**Arabidopsis thaliana CSD1 – Superoxide dismutase [Cu-Zn] 1**

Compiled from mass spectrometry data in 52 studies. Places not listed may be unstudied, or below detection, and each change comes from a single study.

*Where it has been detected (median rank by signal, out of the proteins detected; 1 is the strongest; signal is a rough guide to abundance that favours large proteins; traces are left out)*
  dry seed [no. 160 of 2800 (1 study)]
  leaf [no. 550 of 2600 (11 studies, middle half 270 to 950)]
  rosette [no. 770 of 3100 (4 studies, 240 to 1400)]
  leaf epidermis (Arabidopsis thaliana with Fusarium graminearum) [no. 900 of 3600 (1 study)]
  seedling [no. 1100 of 4500 (12 studies, middle half 910 to 2000)]
  leaf epidermis [no. 1200 of 3700 (1 study)]
  whole plant [no. 1500 of 4600 (5 studies, 520 to 4200)]
  root [no. 1900 of 4800 (7 studies, 360 to 3400)]
  shoot [no. 1800 of 3800 (2 studies, 690 to 2900)]
  seed [no. 2100 of 4600 (2 studies, 460 to 3700)]

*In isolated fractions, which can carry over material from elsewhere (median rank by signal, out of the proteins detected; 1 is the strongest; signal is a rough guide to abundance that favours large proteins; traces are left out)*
  seedling, heat-stable proteome [no. 27 of 650 (1 study)]
  germinating seed, heat-stable proteome [no. 46 of 490 (1 study)]
  hypocotyl, cytosol [no. 150 of 2900 (1 study)]
  seedling, culture medium [no. 90 of 950 (2 studies, 21 to 160)]
  seedling-fungus co-culture, culture medium (Arabidopsis thaliana with Trichoderma harzianum) [no. 70 of 560 (1 study)]
  seed, heat-stable proteome [no. 71 of 250 (1 study)]
  leaf, apoplastic fluid [no. 260 of 1300 (1 study)]
  rosette, apoplast [no. 220 of 820 (1 study)]
  leaf, membranes [no. 400 of 2600 (1 study)]

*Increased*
  amiNAA10 knockdown vs wild type [leaves of Arabidopsis thaliana]: 1.7-fold (n=3)
  pNHP1 line vs wild type [leaves of 28-day-old Arabidopsis thaliana plants]: 7.8-fold (n=3)
  pNHP2 line vs wild type [leaves of 28-day-old Arabidopsis thaliana plants]: 4.3-fold (n=3)
  72 h vs 48 h after imbibition [seeds of Arabidopsis thaliana Col-0]: 3.7-fold (n=3)
  bpg2 mutant with heterozygous uS10c deletion vs wild type [3-day-old Arabidopsis thaliana seedlings]: 1.6-fold (n=3)
  rof1 rof2 double mutant vs wild type, both after heat acclimation at 37 °C [rof1 rof2 double mutant Arabidopsis thaliana seedlings vs wild-type Arabidopsis thaliana seedlings]: 2.9-fold (n=3)
  lincomycin vs untreated, in Col-0 [6-day-old Arabidopsis thaliana Col-0 seedlings]: 4.5-fold (n=3)
  lincomycin vs untreated, in gun1-102 mutant [6-day-old Arabidopsis thaliana gun1-102 mutant seedlings]: 4.8-fold (n=3)
  ctu2 mutant vs wild type [shoots of 15-day-old Arabidopsis thaliana seedlings]: 2.1-fold (n=6)
  nitrogen starvation vs control with nitrogen, in atg5 knockout [Arabidopsis thaliana plants]: 2.3-fold (n=4)
  carbon starvation vs control with carbon, in atg8 nine-gene mutant [Arabidopsis thaliana plants]: 1.6-fold (n=4)

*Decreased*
  cold (5 °C, 7 days) at low light vs 20 °C at standard light, both with dexamethasone [leaves of hydroponically grown Arabidopsis thaliana Col-0 wild-type plants]: 8.5-fold
  cold (5 °C, 7 days) in the dark vs 20 °C at standard light, both with dexamethasone [leaves of hydroponically grown Arabidopsis thaliana Col-0 wild-type plants]: 9.3-fold
  G. diazotrophicus PAL5 volatiles (21 days) vs no volatiles [roots of Arabidopsis thaliana seedlings]: 2.7-fold (n=3)
  10 mM KNO3 vs 1 mM KNO3, in anac mutant [roots of 11-day-old Arabidopsis thaliana seedlings]: 4.6-fold (n=3)
  48 h white light vs 0 h (etiolated) [whole seedlings of Arabidopsis thaliana Col-0 grown 3 days in the dark]: 2-fold (n=3)
  72 h white light vs 0 h (etiolated) [whole seedlings of Arabidopsis thaliana Col-0 grown 3 days in the dark]: 3-fold (n=3)
  96 h white light vs 0 h (etiolated) [whole seedlings of Arabidopsis thaliana Col-0 grown 3 days in the dark]: 3.6-fold (n=3)
  var1-1 mutant vs wild type, under cold stress at 12 °C [whole Arabidopsis thaliana plants]: 3-fold (n=3)